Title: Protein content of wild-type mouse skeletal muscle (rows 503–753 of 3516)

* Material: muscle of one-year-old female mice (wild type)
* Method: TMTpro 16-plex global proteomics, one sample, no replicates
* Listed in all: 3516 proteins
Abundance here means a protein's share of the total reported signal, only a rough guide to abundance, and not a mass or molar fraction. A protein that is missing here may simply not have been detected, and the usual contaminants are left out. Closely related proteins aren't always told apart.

* Itih4 Inter alpha-trypsin inhibitor, heavy chain 4; 140 ppm
* Rps6 Small ribosomal subunit protein eS6; 140 ppm
* Dnaja2 DnaJ homolog subfamily A member 2; 140 ppm
* Cavin4 Caveolae-associated protein 4; 140 ppm
* Hspa1a Heat shock 70 kDa protein 1A; 140 ppm
* Ctnna1 Catenin alpha-1; 140 ppm
* Dpp3 Dipeptidyl peptidase 3; 140 ppm
* Pcmt1 Protein-L-isoaspartate(D-aspartate) O-methyltransferase; 140 ppm
* Glrx3 Glutaredoxin-3; 140 ppm
* Vps35 Vacuolar protein sorting-associated protein 35; 140 ppm
* Sars1 Serine--tRNA ligase, cytoplasmic; 140 ppm
* Clip1 CAP-Gly domain-containing linker protein 1; 140 ppm
* Sec31a Protein transport protein Sec31A; 140 ppm
* Rab7a Ras-related protein Rab-7a; 140 ppm
* Ndufa6 NADH dehydrogenase [ubiquinone] 1 alpha subcomplex subunit 6; 130 ppm
* Atad3a ATPase family AAA domain-containing protein 3A; 130 ppm
* Mccc1 Methylcrotonoyl-CoA carboxylase subunit alpha, mitochondrial; 130 ppm
* Ube2v1 Ubiquitin-conjugating enzyme E2 variant 1; 130 ppm
* Coq9 Ubiquinone biosynthesis protein COQ9, mitochondrial; 130 ppm
* Ppif Peptidyl-prolyl cis-trans isomerase F, mitochondrial; 130 ppm
* Dctn2 Dynactin subunit 2; 130 ppm
* Ipo5 Importin-5; 130 ppm
* Acad9 Complex I assembly factor ACAD9, mitochondrial; 130 ppm
* Pdk2 [Pyruvate dehydrogenase (acetyl-transferring)] kinase isozyme 2, mitochondrial; 130 ppm
* Kpna3 Importin subunit alpha-4; 130 ppm
* Grhpr Glyoxylate reductase/hydroxypyruvate reductase; 130 ppm
* Fermt2 Fermitin family homolog 2; 130 ppm
* Cacnb1 Voltage-dependent L-type calcium channel subunit beta-1; 130 ppm
* Nsfl1c NSFL1 cofactor p47; 130 ppm
* Pdia6 Protein disulfide-isomerase A6; 130 ppm
* Pbxip1 Pre-B-cell leukemia transcription factor-interacting protein 1; 130 ppm
* Elob Elongin-B; 130 ppm
* Csde1 Cold shock domain-containing protein E1; 130 ppm
* Cmbl Carboxymethylenebutenolidase homolog; 130 ppm
* Ppa2 Inorganic pyrophosphatase 2, mitochondrial; 130 ppm
* Prx Periaxin; 130 ppm
* Acadsb Short/branched chain specific acyl-CoA dehydrogenase, mitochondrial; 130 ppm
* Mvp Major vault protein; 130 ppm
* Dhdh Trans-1,2-dihydrobenzene-1,2-diol dehydrogenase; 130 ppm
* Asph Aspartyl/asparaginyl beta-hydroxylase; 130 ppm
* Cdh13 Cadherin-13; 130 ppm
* Rab11b Ras-related protein Rab-11B; 130 ppm
* Fahd2a Oxaloacetate tautomerase Fahd2a, mitochondrial; 130 ppm
* Hdlbp Vigilin; 130 ppm
* Xpnpep1 Xaa-Pro aminopeptidase 1; 130 ppm
* Copa Coatomer subunit alpha; 130 ppm
* Capns1 Calpain small subunit 1; 130 ppm
* Bcap31 B-cell receptor-associated protein 31; 130 ppm
* Cops4 COP9 signalosome complex subunit 4; 130 ppm
* Abce1 ATP-binding cassette sub-family E member 1; 130 ppm
* Eci2 Enoyl-CoA delta isomerase 2; 130 ppm
* Psmd13 26S proteasome non-ATPase regulatory subunit 13; 130 ppm
* Comt Catechol O-methyltransferase; 130 ppm
* Hnrnpl Heterogeneous nuclear ribonucleoprotein L; 130 ppm
* Gstk1 Glutathione S-transferase kappa 1; 130 ppm
* Ddx5 Probable ATP-dependent RNA helicase DDX5; 130 ppm
* Tpm4 Tropomyosin alpha-4 chain; 130 ppm
* Epb41l2 Band 4.1-like protein 2; 130 ppm
* Clu Clusterin; 130 ppm
* Thop1 Thimet oligopeptidase; 130 ppm
* Gcc2 GRIP and coiled-coil domain-containing protein 2; 120 ppm
* Oplah 5-oxoprolinase; 120 ppm
* Tgfbi Transforming growth factor-beta-induced protein ig-h3; 120 ppm
* Ppp1r7 Protein phosphatase 1 regulatory subunit 7; 120 ppm
* Ubr4 E3 ubiquitin-protein ligase UBR4; 120 ppm
* Sorbs1 Sorbin and SH3 domain-containing protein 1; 120 ppm
* Gsto1 Glutathione S-transferase omega-1; 120 ppm
* Psma6 Proteasome subunit alpha type-6; 120 ppm
* Thnsl2 Threonine synthase-like 2; 120 ppm
* Rpn2 Dolichyl-diphosphooligosaccharide--protein glycosyltransferase subunit 2; 120 ppm
* Syncrip Heterogeneous nuclear ribonucleoprotein Q; 120 ppm
* Ppid Peptidyl-prolyl cis-trans isomerase D; 120 ppm
* Ube2l3 Ubiquitin-conjugating enzyme E2 L3; 120 ppm
* Tpp2 Tripeptidyl-peptidase 2; 120 ppm
* Blmh Bleomycin hydrolase; 120 ppm
* Gstm5 Glutathione S-transferase Mu 5; 120 ppm
* Fmod Fibromodulin; 120 ppm
* Pgls 6-phosphogluconolactonase; 120 ppm
* Ppp1ca Serine/threonine-protein phosphatase PP1-alpha catalytic subunit; 120 ppm
* Bsg Basigin; 120 ppm
* Ptbp1 Polypyrimidine tract-binding protein 1; 120 ppm
* Iqgap2 Ras GTPase-activating-like protein IQGAP2; 120 ppm
* Jph1 Junctophilin-1; 120 ppm
* Prxl2a Peroxiredoxin-like 2A; 120 ppm
* Alpl Alkaline phosphatase, tissue-nonspecific isozyme; 120 ppm
* Pacsin3 Protein kinase C and casein kinase II substrate protein 3; 120 ppm
* Usp14 Ubiquitin carboxyl-terminal hydrolase 14; 120 ppm
* Rps2 Small ribosomal subunit protein uS5; 120 ppm
* Gclc Glutamate--cysteine ligase catalytic subunit; 120 ppm
* Ndufc2 NADH dehydrogenase [ubiquinone] 1 subunit C2; 120 ppm
* Prps2 Ribose-phosphate pyrophosphokinase 2; 120 ppm
* Plin3 Perilipin-3; 120 ppm
* Grpel1 GrpE protein homolog 1, mitochondrial; 120 ppm
* Scrn3 Secernin-3; 120 ppm
* Ppp5c Serine/threonine-protein phosphatase 5; 120 ppm
* Hnrnpul2 Heterogeneous nuclear ribonucleoprotein U-like protein 2; 120 ppm
* Fech Ferrochelatase, mitochondrial; 120 ppm
* Ahsa1 Activator of 90 kDa heat shock protein ATPase homolog 1; 120 ppm
* Rmdn1 Regulator of microtubule dynamics protein 1; 120 ppm
* Gpd1l Glycerol-3-phosphate dehydrogenase 1-like protein; 120 ppm
* Kyat3 Kynurenine--oxoglutarate transaminase 3; 120 ppm
* Rpl5 Large ribosomal subunit protein uL18; 120 ppm
* Slc27a1 Long-chain fatty acid transport protein 1; 120 ppm
* Uqcrq Cytochrome b-c1 complex subunit 8; 120 ppm
* Tmod3 Tropomodulin-3; 120 ppm
* Cand2 Cullin-associated NEDD8-dissociated protein 2; 120 ppm
* Bphl Serine hydrolase BPHL; 120 ppm
* Lama5 Laminin subunit alpha-5; 120 ppm
* Lars1 Leucine--tRNA ligase, cytoplasmic; 120 ppm
* Me3 NADP-dependent malic enzyme, mitochondrial; 110 ppm
* Slc25a20 Mitochondrial carnitine/acylcarnitine carrier protein; 110 ppm
* Psma5 Proteasome subunit alpha type-5; 110 ppm
* Ube2n Ubiquitin-conjugating enzyme E2 N; 110 ppm
* Rps19 Small ribosomal subunit protein eS19; 110 ppm
* Timm44 Mitochondrial import inner membrane translocase subunit TIM44; 110 ppm
* Coro1c Coronin-1C; 110 ppm
* Cap2 Adenylyl cyclase-associated protein 2; 110 ppm
* Rps16 Small ribosomal subunit protein uS9; 110 ppm
* Vapa Vesicle-associated membrane protein-associated protein A; 110 ppm
* Ranbp2 E3 SUMO-protein ligase RanBP2; 110 ppm
* Bpgm Bisphosphoglycerate mutase; 110 ppm
* Septin9 Septin-9; 110 ppm
* Iars2 Isoleucine--tRNA ligase, mitochondrial; 110 ppm
* Col4a2 Collagen alpha-2(IV) chain; 110 ppm
* Auh Methylglutaconyl-CoA hydratase, mitochondrial; 110 ppm
* Ndufb4 NADH dehydrogenase [ubiquinone] 1 beta subcomplex subunit 4; 110 ppm
* Snrnp200 U5 small nuclear ribonucleoprotein 200 kDa helicase; 110 ppm
* Actr2 Actin-related protein 2; 110 ppm
* Nt5c3a Cytosolic 5'-nucleotidase 3A; 110 ppm
* Hint1 Adenosine 5'-monophosphoramidase HINT1; 110 ppm
* Lrp1 Prolow-density lipoprotein receptor-related protein 1; 110 ppm
* Cyrib CYFIP-related Rac1 interactor B; 110 ppm
* Ckap5 Cytoskeleton-associated protein 5; 110 ppm
* Pfkl ATP-dependent 6-phosphofructokinase, liver type; 110 ppm
* Rab2a Ras-related protein Rab-2A; 110 ppm
* Apeh Acylamino-acid-releasing enzyme; 110 ppm
* Dsg4 Desmoglein-4; 110 ppm
* Ilk Scaffold protein ILK; 110 ppm
* Nars1 Asparagine--tRNA ligase, cytoplasmic; 110 ppm
* Ube2m NEDD8-conjugating enzyme Ubc12; 110 ppm
* Nid2 Nidogen-2; 110 ppm
* Akr1b7 Aldo-keto reductase family 1 member B7; 110 ppm
* Atl2 Atlastin-2; 110 ppm
* C1qbp Complement component 1 Q subcomponent-binding protein, mitochondrial; 110 ppm
* Ak2 Adenylate kinase 2, mitochondrial; 110 ppm
* Pdlim1 PDZ and LIM domain protein 1; 110 ppm
* Hibadh 3-hydroxyisobutyrate dehydrogenase, mitochondrial; 110 ppm
* Ca1 Carbonic anhydrase 1; 110 ppm
* Acot9 Acyl-coenzyme A thioesterase 9, mitochondrial; 110 ppm
* Psma2 Proteasome subunit alpha type-2; 110 ppm
* Tuba8 Tubulin alpha-8 chain; 110 ppm
* Acaca Acetyl-CoA carboxylase 1; 110 ppm
* H1-4 Histone H1.4; 110 ppm
* Gmps GMP synthase [glutamine-hydrolyzing]; 110 ppm
* Synpo Synaptopodin; 110 ppm
* Eea1 Early endosome antigen 1; 110 ppm
* Uso1 General vesicular transport factor p115; 110 ppm
* Cav1 Caveolin-1; 110 ppm
* Arpc4 Actin-related protein 2/3 complex subunit 4; 110 ppm
* Rps6ka3 Ribosomal protein S6 kinase alpha-3; 110 ppm
* Hnrnpab Heterogeneous nuclear ribonucleoprotein A/B; 110 ppm
* Syne1 Nesprin-1; 110 ppm
* Arpc1a Actin-related protein 2/3 complex subunit 1A; 110 ppm
* Micos13 MICOS complex subunit MIC13; 100 ppm
* Ndufa3 NADH dehydrogenase [ubiquinone] 1 alpha subcomplex subunit 3; 100 ppm
* Rps7 Small ribosomal subunit protein eS7; 100 ppm
* Actr1a Alpha-centractin; 100 ppm
* Psmb1 Proteasome subunit beta type-1; 100 ppm
* Sfpq Splicing factor, proline- and glutamine-rich; 100 ppm
* Sacm1l Phosphatidylinositol-3-phosphatase SAC1; 100 ppm
* Plpbp Pyridoxal phosphate homeostasis protein; 100 ppm
* Kars1 Lysine--tRNA ligase; 100 ppm
* Naxe NAD(P)H-hydrate epimerase; 100 ppm
* Strap Serine-threonine kinase receptor-associated protein; 100 ppm
* Xdh Xanthine dehydrogenase/oxidase; 100 ppm
* Hagh Hydroxyacylglutathione hydrolase, mitochondrial; 100 ppm
* Mif Macrophage migration inhibitory factor; 100 ppm
* Eif4a2 Eukaryotic initiation factor 4A-II; 100 ppm
* Usp9x Ubiquitin carboxyl-terminal hydrolase 9X; 100 ppm
* Ndufb6 NADH dehydrogenase [ubiquinone] 1 beta subcomplex subunit 6; 100 ppm
* Sgcd Delta-sarcoglycan; 100 ppm
* Sncg Gamma-synuclein; 100 ppm
* Pafah1b1 Platelet-activating factor acetylhydrolase IB subunit beta; 100 ppm
* Ndufb8 NADH dehydrogenase [ubiquinone] 1 beta subcomplex subunit 8, mitochondrial; 100 ppm
* Prph Peripherin; 100 ppm
* Mrpl12 Large ribosomal subunit protein bL12m; 100 ppm
* Dnm2 Dynamin-2; 99 ppm
* Gmpr GMP reductase 1; 99 ppm
* Pls3 Plastin-3; 99 ppm
* Twf2 Twinfilin-2; 99 ppm
* Rps3a Small ribosomal subunit protein eS1; 99 ppm
* Rps18 Small ribosomal subunit protein uS13; 99 ppm
* Ecpas Proteasome adapter and scaffold protein ECM29; 98 ppm
* Rhoa Transforming protein RhoA; 98 ppm
* Pgm5 Phosphoglucomutase-like protein 5; 98 ppm
* Adrm1 Proteasomal ubiquitin receptor ADRM1; 98 ppm
* Ppp1r3a Protein phosphatase 1 regulatory subunit 3A; 98 ppm
* Dync1li1 Cytoplasmic dynein 1 light intermediate chain 1; 97 ppm
* Ak3 GTP:AMP phosphotransferase AK3, mitochondrial; 97 ppm
* Rps12 Small ribosomal subunit protein eS12; 97 ppm
* Nfs1 Cysteine desulfurase; 96 ppm
* Ssb Lupus La protein homolog; 96 ppm
* Tmed10 Transmembrane emp24 domain-containing protein 10; 96 ppm
* Mdp1 Magnesium-dependent phosphatase 1; 96 ppm
* Eif2s2 Eukaryotic translation initiation factor 2 subunit 2; 95 ppm
* Eif4b Eukaryotic translation initiation factor 4B; 95 ppm
* Nap1l4 Nucleosome assembly protein 1-like 4; 95 ppm
* Cast Calpastatin; 95 ppm
* Ndufb7 NADH dehydrogenase [ubiquinone] 1 beta subcomplex subunit 7; 94 ppm
* Erlin2 Erlin-2; 94 ppm
* Ugdh UDP-glucose 6-dehydrogenase; 94 ppm
* Psmd12 26S proteasome non-ATPase regulatory subunit 12; 93 ppm
* Chdh Choline dehydrogenase, mitochondrial; 93 ppm
* Cfh Complement factor H; 93 ppm
* Cdc42 Cell division control protein 42 homolog; 93 ppm
* Lactb Serine beta-lactamase-like protein LACTB, mitochondrial; 93 ppm
* Sf3b3 Splicing factor 3B subunit 3; 93 ppm
* Eif2s3x Eukaryotic translation initiation factor 2 subunit 3, X-linked; 92 ppm
* Mtnd4 NADH-ubiquinone oxidoreductase chain 4; 92 ppm
* Ddx39b Spliceosome RNA helicase Ddx39b; 92 ppm
* Cul5 Cullin-5; 92 ppm
* Gfm1 Elongation factor G, mitochondrial; 92 ppm
* Etf1 Eukaryotic peptide chain release factor subunit 1; 92 ppm
* Itih1 Inter-alpha-trypsin inhibitor heavy chain H1; 91 ppm
* Cmya5 Cardiomyopathy-associated protein 5; 91 ppm
* Cops2 COP9 signalosome complex subunit 2; 91 ppm
* Rab5a Ras-related protein Rab-5A; 90 ppm
* Myo18a Unconventional myosin-XVIIIa; 90 ppm
* Psmc6 26S proteasome regulatory subunit 10B; 90 ppm
* Ktn1 Kinectin; 90 ppm
* Acp1 Low molecular weight phosphotyrosine protein phosphatase; 90 ppm
* Arf2 ADP-ribosylation factor 2; 90 ppm
* Xpo1 Exportin-1; 89 ppm
* Nomo1 BOS complex subunit NOMO1; 89 ppm
* P03987 Ig gamma-3 chain C region; 89 ppm
* Cenpv Centromere protein V; 88 ppm
* Prps1 Ribose-phosphate pyrophosphokinase 1; 88 ppm
* Fxr1 RNA-binding protein FXR1; 88 ppm
* Srsf1 Serine/arginine-rich splicing factor 1; 88 ppm
* Rpl4 Large ribosomal subunit protein uL4; 88 ppm
* G6pdx Glucose-6-phosphate 1-dehydrogenase X; 88 ppm
* Oxsr1 Serine/threonine-protein kinase OSR1; 88 ppm
* Dnpep Aspartyl aminopeptidase; 88 ppm
* Alad Delta-aminolevulinic acid dehydratase; 88 ppm
* Napa Alpha-soluble NSF attachment protein; 87 ppm
* Eif5 Eukaryotic translation initiation factor 5; 87 ppm
* Rbmx RNA-binding motif protein, X chromosome; 87 ppm
* Blvra Biliverdin reductase A; 87 ppm
* Ddost Dolichyl-diphosphooligosaccharide--protein glycosyltransferase 48 kDa subunit; 87 ppm
* Fkbp4 Peptidyl-prolyl cis-trans isomerase FKBP4; 86 ppm
* Serpinh1 Serpin H1; 86 ppm